**Proteins thiophosphorylated by analogue-specific PKA catalytic subunit in human umbilical vein endothelial cell lysates**

Human umbilical vein endothelial cells were made to express either normal PKA catalytic subunit alpha or an engineered version whose enlarged ATP pocket (gatekeeper Met120 changed to Gly) accepts a bulky ATPγS analogue that normal kinases use poorly. After cAMP stimulation, lysates were given this analogue so that direct substrates of the engineered kinase picked up a thiophosphate, which was then alkylated and pulled down with an antibody against thiophosphate esters. Proteins enriched with the engineered kinase over the normal kinase are candidate direct PKA substrates in endothelial cells.

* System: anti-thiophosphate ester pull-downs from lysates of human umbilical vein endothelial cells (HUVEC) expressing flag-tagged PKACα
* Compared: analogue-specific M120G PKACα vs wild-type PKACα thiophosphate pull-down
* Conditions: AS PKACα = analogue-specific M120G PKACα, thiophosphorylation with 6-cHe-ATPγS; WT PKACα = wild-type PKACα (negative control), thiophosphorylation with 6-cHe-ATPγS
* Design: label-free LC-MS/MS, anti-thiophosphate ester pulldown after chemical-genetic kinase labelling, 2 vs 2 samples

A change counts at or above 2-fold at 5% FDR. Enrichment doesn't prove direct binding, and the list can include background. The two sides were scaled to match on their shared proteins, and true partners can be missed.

Of 1122 proteins tested, 65 were enriched.

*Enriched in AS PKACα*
* Cdk17, Cyclin-dependent kinase 17 [43×, 2/2 agree]
* Prkar2a, cAMP-dependent protein kinase type II-alpha regulatory subunit [37×, 2/2 agree]
* Ppp1r12a, Protein phosphatase 1 regulatory subunit 12A [25×, 2/2 agree]
* Prkar2b, cAMP-dependent protein kinase type II-beta regulatory subunit [18×, 2/2 agree]
* Shank3, SH3 and multiple ankyrin repeat domains protein 3 [16×, 2/2 agree]
* Tpr, Nucleoprotein TPR [12×, 2/2 agree]
* Synj2, Synaptojanin-2 [12×, 2/2 agree]
* Mprip, Myosin phosphatase Rho-interacting protein [8.4×, 2/2 agree]
* Dock1, Dedicator of cytokinesis protein 1 [7.5×, 2/2 agree]
* Phldb1, Pleckstrin homology-like domain family B member 1 [7.2×, 2/2 agree]
* Numa1, Nuclear mitotic apparatus protein 1 [7.2×, 2/2 agree]
* Pakap, PALM2-AKAP2 fusion protein [6.1×, 2/2 agree]
* Rock2, Rho-associated protein kinase 2 [5.6×, 2/2 agree]
* Pde4d, 3',5'-cyclic-AMP phosphodiesterase 4D [5.2×, 2/2 agree]
* Myo10, Unconventional myosin-X [4.8×, 2/2 agree]
* Cdc27, Cell division cycle protein 27 homolog [4.6×, 2/2 agree]
* Morc3, MORC family CW-type zinc finger protein 3 [4.6×, 2/2 agree]
* Vasp, Vasodilator-stimulated phosphoprotein [4.5×, 2/2 agree]
* Epb41l3, Band 4.1-like protein 3 [4.5×, 2/2 agree]
* Kif2c, Kinesin-like protein KIF2C [4.5×, 2/2 agree]
* Rimklb, Beta-citrylglutamate synthase B [4.3×, 2/2 agree]
* Kif13b, Kinesin family member 13B [3.5×, 2/2 agree]
* Ddx17, Probable ATP-dependent RNA helicase DDX17 [3.4×, 2/2 agree]
* Kif1b, Kinesin-like protein KIF1B [3.3×, 2/2 agree]
* Ahcy, Adenosylhomocysteinase [3.2×, 2/2 agree]
* Anapc7, Anaphase-promoting complex subunit 7 [3.2×, 2/2 agree]
* Mast4, Microtubule-associated serine/threonine-protein kinase 4 [3×, 2/2 agree]
* Arhgap17, Rho GTPase-activating protein 17 [2.9×, 2/2 agree]
* Pkn1, Serine/threonine-protein kinase N1 [2.9×, 2/2 agree]
* Mcm3, DNA replication licensing factor MCM3 [2.8×, 2/2 agree]
* Ahnak, AHNAK nucleoprotein [2.8×, 2/2 agree]
* Rai14, Ankycorbin [2.8×, 2/2 agree]
* Atg5, Autophagy protein 5 [2.7×, 2/2 agree]
* Ywhaz, 14-3-3 protein zeta/delta [2.7×, 2/2 agree]
* P3h1, Prolyl 3-hydroxylase 1 [2.7×, 2/2 agree]
* Ywhaq, 14-3-3 protein theta [2.7×, 2/2 agree]
* Triobp, TRIO and F-actin-binding protein [2.7×, 2/2 agree]
* Tbl1xr1/Tbl1x, F-box-like/WD repeat-containing protein TBL1XR1 [2.7×, 2/2 agree]
* Anapc5, Anaphase-promoting complex subunit 5 [2.7×, 2/2 agree]
* Serbp1, SERPINE1 mRNA-binding protein 1 [2.7×, 2/2 agree]
* Sptan1, Spectrin alpha chain, non-erythrocytic 1 [2.7×, 2/2 agree]
* Cdc16, Cell division cycle protein 16 homolog [2.7×, 2/2 agree]
* Ywhag/Ywhab, 14-3-3 protein gamma [2.7×, 2/2 agree]
* Matr3, Matrin-3 [2.6×, 2/2 agree]
* Sptbn1, Spectrin beta chain, non-erythrocytic 1 [2.6×, 2/2 agree]
* Synpo, Synaptopodin [2.6×, 2/2 agree]
* Tnks1bp1, 182 kDa tankyrase-1-binding protein [2.6×, 2/2 agree]
* Kif5b, Kinesin-1 heavy chain [2.6×, 2/2 agree]
* Prpf31, U4/U6 small nuclear ribonucleoprotein Prp31 [2.5×, 2/2 agree]
* Znf207, BUB3-interacting and GLEBS motif-containing protein ZNF207 [2.5×, 2/2 agree]
* Acly, ATP-citrate synthase [2.4×, 2/2 agree]
* Kif2a, Kinesin-like protein KIF2A [2.4×, 2/2 agree]
* Cdc23, Cell division cycle protein 23 homolog [2.4×, 2/2 agree]
* Myof, Myoferlin [2.4×, 2/2 agree]
* Fhod1, FH1/FH2 domain-containing protein 1 [2.4×, 2/2 agree]
* Cnot2, CCR4-NOT transcription complex subunit 2 [2.3×, 2/2 agree]
* Cep170, Centrosomal protein of 170 kDa [2.3×, 2/2 agree]
* Maged2, Melanoma-associated antigen D1 [2.3×, 2/2 agree]
* Cnot1, CCR4-NOT transcription complex subunit 1 [2.3×, 2/2 agree]
* Nup107, Nuclear pore complex protein Nup107 [2.2×, 2/2 agree]
* Plec, Plectin [2.2×, 2/2 agree]
* Klc1, Kinesin light chain 1 [2.2×, 2/2 agree]
* Acaca, Acetyl-CoA carboxylase 1 [2.2×, 2/2 agree]
* Scrib, Protein scribble homolog [2.1×, 2/2 agree]
* Ppp2r5d, Serine/threonine-protein phosphatase 2A 56 kDa regulatory subunit [2×, 2/2 agree]

Several well-known PKA substrates and cAMP-pathway components rise strongly, including the type II regulatory subunits (Prkar2a, Prkar2b), phosphodiesterase 4D, the anchoring protein PALM2-AKAP2 and VASP. Many other hits regulate the actomyosin cytoskeleton, such as Rho-associated kinase 2, myosin phosphatase regulatory subunit 12A and its binding partner MPRIP. A pull-down of this kind can also carry proteins bound to true substrates, and peptides from these human cells were matched to mouse protein sequences, so identifications rest on peptides shared between the two species.